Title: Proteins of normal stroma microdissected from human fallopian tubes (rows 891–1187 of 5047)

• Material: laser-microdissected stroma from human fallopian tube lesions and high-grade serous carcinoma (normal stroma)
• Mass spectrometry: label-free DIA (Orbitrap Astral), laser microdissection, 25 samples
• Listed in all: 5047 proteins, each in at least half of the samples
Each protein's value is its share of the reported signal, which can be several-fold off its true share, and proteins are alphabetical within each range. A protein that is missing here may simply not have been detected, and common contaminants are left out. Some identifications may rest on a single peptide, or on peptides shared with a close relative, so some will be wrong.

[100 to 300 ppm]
• ABCA8
• ACOT1
• ACTR1A
• ADISSP
• AFM
• AHSA1
• AIP
• ALCAM
• ALDH1B1
• ALDH3A2
• ALDH5A1
• ALDH6A1
• ALDOC
• ALOX5AP
• ALYREF
• AP1B1
• APOH
• ARCN1
• ARHGDIB
• ARHGEF1
• ARHGEF7
• ARL1
• ARL3
• ARPC5L
• ARSB
• ASS1
• ATP2B4
• ATP5MF
• ATP5MG
• BCAP31
• BIN1
• BST1
• BST2
• BUB3
• C1QB
• C1QBP
• C2
• C4B
• C8G
• CALU
• CAMK2D
• CAPZA2
• CAVIN2
• CCT6A
• CDC37
• CES1
• CHCHD3
• CHD4
• CIRBP
• CLTB
• COL4A5
• COL5A1
• COL5A2
• COPB2
• CPSF6
• CROCC
• CRYL1
• CSE1L
• CSK
• CSTF2T
• CTTN
• CUL1
• CYC1
• CYRIB
• CZIB
• DAG1
• DBN1
• DCTN1
• DCTN2
• DCXR
• DDRGK1
• DDX23
• DDX3X
• DECR1
• DERL1
• DIABLO
• DNAH5
• DNM1
• DNM3
• DPP7
• DYNC1LI2
• EFTUD2
• EIF1B/EIF1
• EIF3B
• EIF3H
• EIF3L
• EIF5
• ENG
• ENTPD1
• EPB41L3
• ERAP1
• ERGIC1
• ESYT2
• ETF1
• FABP3
• FAM120A
• FAM98B
• FARSB
• FASN
• FMO3
• GART
• GNAO1
• GYG1
• H6PD
• HAAO
• HARS1
• HCLS1
• HDGFL3
• HDLBP
• HEXB
• HIBADH
• HLA-DRA
• HLA-DRB1
• HNRNPA0
• HPRT1
• HSPA12B
• HUWE1
• IDH2
• IGHV3-49
• IGHV3-64D
• IGKV1D-33/IGKV1-33
• IGKV3D-15
• IMMT
• INTS7
• IVD
• KANK1
• KIF5B
• LAMA3
• LAMA4
• LAMB1
• LAMB3
• LAMP2
• LAMTOR1
• LAP3
• LBP
• LBR
• LGALS3
• LHPP
• LRPPRC
• LSM6
• LTA4H
• MAGOH/MAGOHB
• MAMDC2
• MAP1S
• MATR3
• MAVS
• MBNL1
• MFSD10
• MOB1B/MOB1A
• MRC2
• MTCH2
• MTHFD1
• MYDGF
• MYH14
• NAPA
• NASP
• NAXE
• NCKAP1
• NDUFA10
• NDUFA4
• NDUFS3
• NIBAN2
• NME3
• NOA1
• NRM
• NUDT21
• NUP93
• OGDH
• OLA1
• PABPC4
• PAFAH1B1
• PAFAH1B2
• PAFAH1B3
• PCCB
• PCMT1
• PCOLCE
• PDGFRB
• PDHB
• PDXK
• PEF1
• PFKM
• PFN2
• PGLYRP2
• PGM1
• PGM2
• PHLDB1
• PITHD1
• PLEKHA5
• PLIN3
• PLS3
• POR
• PPP1CB
• PPP1R12A
• PPP3CA
• PRKAA1
• PRKAR1A
• PRKAR2A
• PRMT5
• PRPF8
• PSIP1
• PSMA6
• PSMB6
• PSMB8
• PSMD11
• PTMS
• PYCARD
• QDPR
• QKI
• RAB23
• RAB5B
• RANBP3
• RAP1A
• RARS1
• RBBP4
• RBP4
• RCN1
• RCN3
• RECQL
• RHOG
• RMDN3
• ROCK2
• RPL17
• RPL18A
• RPL31
• RPL35A
• RPS12
• RPS27
• RPS3A
• RPS5
• RRBP1
• RTN1
• SART3
• SBDS
• SDK2
• SEC61B
• SEPTIN10
• SEPTIN3
• SERPINA4
• SERPIND1
• SF3B2
• SH3GL1
• SLC22A3
• SLC25A1
• SLC25A12
• SLFN11
• SLFN5
• SMAD2
• SMU1
• SNCG
• SNRNP200
• SNRNP40
• SNRNP70
• SNRPA1
• SNRPD1
• SNU13
• SNX5
• SORBS1
• SPR
• SQOR
• SRP9
• SRRT
• SRSF9
• STAT5B
• STING1
• STMN1
• STX12
• STX7
• SUCLG1
• SUCLG2
• SUN1
• SUN2
• SUPT16H
• SYNM
• TCERG1
• TFRC
• THBS1
• THSD4
• TIAL1
• TNRC18
• TOLLIP
• TPP1
• TRA2A
• TXNDC12
• TXNRD1
• UBE2D2
• UBQLN1
• UBXN1
• UGDH
• UGGT1
• VAPB
• VASP
• VIRMA
• WASL
• WDFY1
• XPO1
• XRN2
• YBX1